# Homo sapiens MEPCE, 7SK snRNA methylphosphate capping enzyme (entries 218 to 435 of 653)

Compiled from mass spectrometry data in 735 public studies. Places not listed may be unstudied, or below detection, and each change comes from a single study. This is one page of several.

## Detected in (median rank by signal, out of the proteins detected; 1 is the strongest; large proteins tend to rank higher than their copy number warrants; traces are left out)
  kidney tubular epithelial cells [rank 3100 of 9200 (1 study)]
  PNT1A cells [rank 2300 of 5300 (1 study)]
  A2780 cells [rank 2700 of 7300 (3 studies, 2600 to 2900)]
  SK-MEL-2 cells [rank 2600 of 6600 (1 study)]
  OCI-Ly1 cells [rank 2900 of 7900 (1 study)]
  MDA-MB-231 cells [rank 2500 of 5800 (20 studies, middle half 2100 to 3000)]
  SW1990 cells [rank 2700 of 7000 (1 study)]
  limbal epithelial stem cells [rank 2100 of 4100 (1 study)]
  HFFF-TERT fibroblasts (Homo sapiens with Human betaherpesvirus 5) [rank 2900 of 7800 (1 study)]
  DAOY cells [rank 2500 of 5900 (2 studies, 2000 to 3000)]
  H1299 cells [rank 2800 of 7300 (3 studies, 2400 to 3500)]
  ARPE-19 cells [rank 3000 of 8300 (1 study)]
  medulloblastoma [rank 2800 of 7700 (2 studies, 2600 to 3100)]
  HMC3 cells [rank 2900 of 8100 (2 studies)]
  neural stem cells [rank 3000 of 8400 (2 studies, 1400 to 4600)]
  foreskin fibroblasts [rank 2800 of 7200 (1 study)]
  OVCAR-8 cells [rank 2600 of 6300 (2 studies, 2500 to 2700)]
  ES-2 cells [rank 2300 of 4800 (1 study)]
  Huh7 cells (Homo sapiens with MERS coronavirus) [rank 2700 of 6900 (1 study)]
  TT cells [rank 3000 of 8100 (1 study)]
  AML cells [rank 2500 of 5800 (4 studies, 1400 to 3800)]
  K029A cells [rank 2700 of 6600 (1 study)]
  SK-N-BE(2) cells [rank 2700 of 6600 (2 studies, 2400 to 2900)]
  pancreatic cancer cells [rank 2800 of 7000 (2 studies, 2700 to 2900)]
  MCF10A cells [rank 2700 of 6300 (7 studies, 750 to 3200)]
  T24 cells [rank 3000 of 7700 (2 studies, 2600 to 3300)]
  Mast97 cells [rank 3200 of 8700 (1 study)]
  T47D cells [rank 2600 of 5700 (4 studies, 1900 to 2700)]
  BeWo b30 cells [rank 2000 of 3400 (1 study)]
  pancreatic neuroendocrine neoplasm [rank 2800 of 7000 (1 study)]
  keratinocytes [rank 2200 of 4200 (1 study)]
  HCT116 cells [rank 2600 of 6000 (24 studies, middle half 2200 to 3100)]
  UPMD2 cells [rank 1900 of 3200 (1 study)]
  kidney endothelial cells [rank 3200 of 8500 (1 study)]
  melanoma [rank 2900 of 7400 (2 studies, 1300 to 4500)]
  GAMG cells [rank 2900 of 7000 (2 studies, 2800 to 2900)]
  MFM223 and MDA-MB-231 cells [rank 2900 of 6900 (1 study)]
  SaOS-2 cells [rank 2900 of 7000 (1 study)]
  SK-N-SH cells (Homo sapiens with West Nile virus) [rank 1900 of 3200 (1 study)]
  MO3.13 cells [rank 1900 of 3200 (1 study)]
  metastatic pancreatic ductal adenocarcinoma tumor [rank 2900 of 7000 (1 study)]
  OV81.2 cells [rank 2900 of 7200 (1 study)]
  myotubes [rank 2400 of 4800 (1 study)]
  451Lu cells [rank 2200 of 4000 (1 study)]
  SF188 cells [rank 1800 of 2800 (1 study)]
  HCT-15 cells [rank 2600 of 5900 (2 studies, 2300 to 3000)]
  SNU-C5 cells (Homo sapiens with Escherichia coli) [rank 3300 of 9100 (1 study)]
  Calu-3 cells [rank 3000 of 7400 (2 studies, 2900 to 3100)]
  HD-MB03 cells [rank 2300 of 4300 (2 studies, 2100 to 2500)]
  Ewing sarcoma xenograft tumors (Homo sapiens with Mus musculus) [rank 2600 of 5600 (1 study)]
  ACH-3P cells [rank 1800 of 2600 (1 study)]
  lung endothelial cells [rank 3200 of 8500 (1 study)]
  143B cells [rank 2400 of 4500 (1 study)]
  NCI-H2030 cells [rank 2600 of 5600 (2 studies)]
  mesangial cells [rank 2900 of 6800 (1 study)]
  H1975 cells [rank 1900 of 3000 (1 study)]
  SK-N-SH cells (Homo sapiens with Japanese encephalitis virus) [rank 2000 of 3200 (1 study)]
  patient-derived glioblastoma cells [rank 2300 of 4100 (1 study)]
  AML blasts [rank 2700 of 5800 (2 studies, 2600 to 2700)]
  PSN1 cells [rank 3300 of 8900 (1 study)]
  HUVEC [rank 3300 of 8500 (3 studies, 2800 to 3400)]
  iPS cells [rank 3000 of 7100 (2 studies, 2900 to 3100)]
  HaCaT cells [rank 3300 of 8400 (3 studies, 3100 to 3900)]
  IGROV1 cells [rank 2600 of 5200 (1 study)]
  liver endothelial cells [rank 3300 of 8400 (1 study)]
  lung adenocarcinoma cells [rank 3000 of 7100 (2 studies, 2100 to 3900)]
  HAP1 cells [rank 3000 of 7100 (11 studies, middle half 2300 to 3400)]
  HPB-ALL cells [rank 2000 of 3200 (1 study)]
  SNU-C5 cells [rank 3200 of 8000 (1 study)]
  MelJuSo cells [rank 2900 of 6700 (1 study)]
  iPSC-derived neural cells [rank 3300 of 8300 (1 study)]
  SK-MEL-147 cells [rank 3200 of 8000 (1 study)]
  patient-derived tumoroids [rank 2900 of 6600 (1 study)]
  SK-N-SH cells (Homo sapiens with Severe acute respiratory syndrome coronavirus 2) [rank 2400 of 4600 (1 study)]
  THP-1 macrophages [rank 2700 of 5500 (5 studies, 2600 to 3100)]
  KG-1 cells [rank 2800 of 6000 (1 study)]
  A549 cells (Homo sapiens with Severe acute respiratory syndrome coronavirus 2) [rank 2400 of 4500 (3 studies, 2100 to 2600)]
  UM-UC-3 cells [rank 2600 of 5200 (1 study)]
  Huh7 xenograft tumor (Homo sapiens with Mus musculus) [rank 2400 of 4400 (1 study)]
  granulosa cells [rank 2700 of 5700 (1 study)]
  SW1463 cells [rank 3400 of 8600 (1 study)]
  brain endothelial cells [rank 3300 of 8500 (1 study)]
  induced neurons [rank 3400 of 8700 (2 studies, 2900 to 3900)]
  iPSC-derived midbrain progenitor cells [rank 3000 of 6700 (1 study)]
  peripheral blood AML blasts [rank 2700 of 5500 (1 study)]
  naive T cells [rank 2700 of 5400 (1 study)]
  glioblastoma cells [rank 3000 of 6800 (4 studies, 1900 to 3800)]
  iPSC-derived neuronal cells [rank 3200 of 7600 (1 study)]
  H4 cells [rank 2600 of 5100 (1 study)]
  liver sinusoidal endothelial cells [rank 3100 of 6800 (1 study)]
  Caco-2 cells [rank 2900 of 6000 (4 studies, 2600 to 3100)]
  Calu-3 cells (Homo sapiens with Severe acute respiratory syndrome coronavirus 2) [rank 3200 of 7400 (3 studies, 3000 to 4600)]
  aortic endothelial cells [rank 3400 of 8600 (1 study)]
  A549-ACE2 cells [rank 2800 of 5700 (3 studies, 2300 to 4100)]
  A549 cells [rank 3000 of 6500 (21 studies, middle half 2500 to 3400)]
  acute myeloid leukemia cells [rank 2500 of 4300 (1 study)]
  WPMY-1 cells [rank 2100 of 3100 (1 study)]
  A549-ACE2 cells (Homo sapiens with Severe acute respiratory syndrome-related coronavirus) [rank 2900 of 5700 (1 study)]
  articular chondrocytes [rank 3200 of 7200 (1 study)]
  cholangiocytes [rank 3300 of 7500 (1 study)]
  DU145 cells [rank 3000 of 6200 (2 studies, 2200 to 3800)]
  colorectal tumor [rank 3800 of 10000 (1 study)]
  DKFZ-BT40 cells [rank 2900 of 5600 (1 study)]
  Huh7 cells (Homo sapiens with Severe acute respiratory syndrome coronavirus 2) [rank 2900 of 5900 (2 studies, 2300 to 3600)]
  TIG-3 cells [rank 3100 of 6700 (1 study)]
  cardiac endothelial cells [rank 3500 of 8400 (1 study)]
  pluripotent stem cells [rank 2900 of 5600 (1 study)]
  CD4+CCR6+ T cells [rank 2700 of 5000 (1 study)]
  lentoid bodies [rank 3600 of 8700 (1 study)]
  Burkitt lymphoma tumor [rank 2700 of 4900 (1 study)]
  endothelial colony forming cells [rank 3500 of 8300 (1 study)]
  LS1034 cells [rank 3400 of 7900 (1 study)]
  cerebral organoids [rank 3400 of 7500 (3 studies, 2700 to 3900)]
  Hs 578T cells [rank 2900 of 5600 (2 studies, 2300 to 3500)]
  peripheral blood leukocytes [rank 2500 of 4100 (1 study)]
  CD34+ bone marrow cells [rank 2500 of 4100 (1 study)]
  A549-ACE2 cells (Homo sapiens with Severe acute respiratory syndrome coronavirus 2) [rank 2900 of 5700 (3 studies, 2200 to 4000)]
  HepG2 cells [rank 3300 of 7000 (16 studies, middle half 2900 to 3800)]
  SEM cells [rank 3500 of 8100 (1 study)]
  memory T cells [rank 2900 of 5500 (1 study)]
  pancreatic cancer cell lines [rank 2300 of 3500 (1 study)]
  nasal epithelium ALI culture (Homo sapiens with Severe acute respiratory syndrome coronavirus 2) [rank 2600 of 4300 (1 study)]
  SeAx cells [rank 2300 of 3500 (1 study)]
  PeTa cells [rank 2400 of 3700 (1 study)]
  293T cells (Homo sapiens with Severe acute respiratory syndrome coronavirus 2) [rank 3400 of 7600 (1 study)]
  293T cells [rank 3400 of 7600 (1 study)]
  MKL-1 cells (Homo sapiens with Merkel cell polyomavirus) [rank 2500 of 3900 (1 study)]
  peripheral blood mononuclear cells [rank 3100 of 6100 (4 studies, 2700 to 4600)]
  osteoblasts [rank 3300 of 7100 (1 study)]
  tumor pericytes [rank 3000 of 5600 (1 study)]
  valve interstitial cells [rank 3500 of 7600 (1 study)]
  HFF-1 cells [rank 3400 of 7200 (2 studies, 2600 to 4100)]
  SK-OV-3 cells [rank 2500 of 3900 (1 study)]
  pancreatic tumor [rank 3600 of 8200 (2 studies, 3500 to 3700)]
  LGG275 astrocytoma cells [rank 2900 of 5300 (1 study)]
  brain [rank 3200 of 6300 (1 study)]
  bone marrow mesenchymal stem cells [rank 3400 of 7100 (1 study)]
  Caco-2 cells (Homo sapiens with Severe acute respiratory syndrome coronavirus 2) [rank 2900 of 5200 (3 studies, 2300 to 2900)]
  peripheral blood leukemia cells [rank 3000 of 5600 (3 studies, 2700 to 3600)]
  hematopoietic stem cells [rank 2400 of 3500 (1 study)]
  blood outgrowth endothelial cells [rank 3700 of 8300 (1 study)]
  BE(2)-C cells [rank 3500 of 7400 (1 study)]
  HPAF-II cells [rank 2800 of 4900 (1 study)]
  Expi293F cells [rank 2400 of 3400 (1 study)]
  colorectal cancer organoids [rank 3200 of 6300 (2 studies, 2900 to 3600)]
  KG-1a cells [rank 3100 of 6000 (1 study)]
  bladder cancer cell lines [rank 2800 of 4900 (1 study)]
  A549-hACE2 cells [rank 3300 of 6700 (1 study)]
  mammary epithelial and breast cancer cell lines [rank 2700 of 4300 (1 study)]
  cortical organoids [rank 3200 of 6100 (1 study)]
  dermal microvascular endothelial cells [rank 3400 of 6700 (2 studies, 3200 to 3500)]
  Huh7 cells (Homo sapiens with SARS coronavirus) [rank 3300 of 6500 (1 study)]
  A549-hACE2 cells (Homo sapiens with Severe acute respiratory syndrome coronavirus 2) [rank 3400 of 6700 (1 study)]
  KURAMOCHI cells [rank 2900 of 5100 (1 study)]
  epidermis of skin equivalent [rank 2500 of 3700 (1 study)]
  NLF cells [rank 2500 of 3600 (1 study)]
  CD4+ T cells [rank 3600 of 7700 (2 studies, 3500 to 3800)]
  nasal epithelium ALI culture [rank 2700 of 4300 (1 study)]
  LUHMES cells [rank 2800 of 4700 (2 studies, 2200 to 3500)]
  A549 cells (Homo sapiens with Influenza B virus) [rank 3000 of 5300 (1 study)]
  iPSC-derived neurons [rank 3700 of 8100 (3 studies, 2500 to 4500)]
  HSMM-C3 cells [rank 2700 of 4100 (1 study)]
  BJ-5ta cells [rank 3300 of 6400 (1 study)]
  breast tumor [rank 2900 of 4700 (4 studies, 660 to 3200)]
  midbrain organoids [rank 3300 of 6300 (1 study)]
  iPSC-derived microglia [rank 3400 of 6500 (1 study)]
  SW480 and SW620 cells [rank 2600 of 3700 (1 study)]
  LPS141 cells [rank 3400 of 6600 (1 study)]
  SK-MEL-239 cells [rank 2900 of 4700 (1 study)]
  RCC4 cells [rank 3400 of 6300 (1 study)]
  T cells [rank 2900 of 4800 (2 studies, 2700 to 3200)]
  ovarian clear cell carcinoma cells [rank 3300 of 6100 (1 study)]
  A549 cells (Homo sapiens with Human adenovirus C serotype 5) [rank 3200 of 5600 (1 study)]
  PEO1 cells [rank 3400 of 6300 (1 study)]
  testis [rank 3200 of 5700 (1 study)]
  HaCaT cells (Homo sapiens with Human alphaherpesvirus 1) [rank 3300 of 5800 (1 study)]
  iPSC-derived macrophages [rank 3700 of 7200 (2 studies, 3500 to 3800)]
  pericytes [rank 3500 of 6500 (1 study)]
  urothelial tumoroids [rank 2700 of 3800 (1 study)]
  HFFF2 cells (Homo sapiens with Human betaherpesvirus 5) [rank 3600 of 6800 (1 study)]
  MEG-01 cells [rank 3700 of 7300 (2 studies, 2800 to 4600)]
  HFFF2 cells [rank 3500 of 6700 (1 study)]
  skin fibroblasts [rank 3500 of 6500 (2 studies, 2600 to 4400)]
  ovarian carcinoma [rank 2900 of 4400 (1 study)]
  placenta barrier model [rank 3700 of 7000 (1 study)]
  HPNE cells [rank 3100 of 4900 (1 study)]
  HFF-1 cells (Homo sapiens with Human betaherpesvirus 5) [rank 3100 of 5100 (1 study)]
  pericytes (Homo sapiens with Severe acute respiratory syndrome coronavirus 2) [rank 3600 of 6500 (1 study)]
  CD8+ CAR-T cells [rank 3500 of 6400 (1 study)]
  pelvis bone marrow [rank 3300 of 5500 (1 study)]
  Capan-2 cells [rank 3100 of 4900 (1 study)]
  OV231 cells [rank 3800 of 7200 (1 study)]
  skin [rank 3100 of 4700 (1 study)]
  OECM-1 cells [rank 3600 of 6700 (1 study)]
  MRC-5 cells [rank 3500 of 5900 (1 study)]
  DLD-1 cells [rank 4200 of 8900 (3 studies, 3300 to 4400)]
  hepatocytes [rank 3300 of 5200 (1 study)]
  MRC-5 cells (Homo sapiens with Simian adenovirus Y25 with Severe acute respiratory syndrome coronavirus 2) [rank 3500 of 5900 (1 study)]
  kidney tubules [rank 3200 of 5000 (1 study)]
  iPSC-derived dopaminergic neurons [rank 4300 of 8800 (1 study)]
  transplanted colon organoids [rank 3100 of 4700 (1 study)]
  embryonic stem cells [rank 3900 of 7200 (5 studies, 2900 to 4300)]
  RPE1 cells [rank 3300 of 5100 (2 studies, 2600 to 3900)]
  synovial membrane [rank 3800 of 7000 (1 study)]
  pericytes (Homo sapiens with Human immunodeficiency virus 1 with Severe acute respiratory syndrome coronavirus 2) [rank 3700 of 6500 (1 study)]
  vertebra bone marrow [rank 3400 of 5400 (1 study)]
  iPSC-derived cardiac cells [rank 3900 of 6800 (1 study)]
  brain organoids (Homo sapiens with Oropouche virus) [rank 3400 of 5200 (1 study)]
  pancreatic islets [rank 3400 of 5200 (2 studies, 2300 to 4500)]
  BT40 cells [rank 3200 of 4600 (1 study)]
  SK-N-BE(2)-C cells [rank 3300 of 4700 (1 study)]
  tonsil [rank 3400 of 5000 (1 study)]
  SET-2 cells [rank 3700 of 5900 (1 study)]
  cancer-associated fibroblasts [rank 4000 of 6700 (2 studies, 3900 to 4100)]
  exocrine pancreas [rank 3700 of 5800 (2 studies, 3200 to 4100)]
  dermal fibroblasts [rank 3700 of 5900 (5 studies, 2000 to 5400)]
  hepatic stellate cells [rank 3900 of 6400 (1 study)]
  AMO-1 cells [rank 3600 of 5300 (1 study)]